# Sus scrofa SEC61G Protein transport protein Sec61 subunit gamma

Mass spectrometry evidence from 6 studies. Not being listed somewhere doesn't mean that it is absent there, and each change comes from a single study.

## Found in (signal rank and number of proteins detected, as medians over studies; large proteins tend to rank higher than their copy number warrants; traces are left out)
  pancreas  rank 280 of 6500 (2 studies, 190 to 370)
  longissimus dorsi muscle  rank 970 of 5100 (1 study)
  pancreatic ductal organoids  rank 1400 of 8300 (1 study)
  lung  rank 1400 of 6100 (1 study)
  pituitary gland  rank 3300 of 6400 (1 study)

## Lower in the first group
  longissimus dorsi muscle of large-body Lijiang pigs | 6 months vs 0 months old, large-body Lijiang pigs | 2× (n=3)
  longissimus dorsi muscle of small-body Lijiang pigs | 6 months vs 0 months old, small-body Lijiang pigs | 2× (n=3)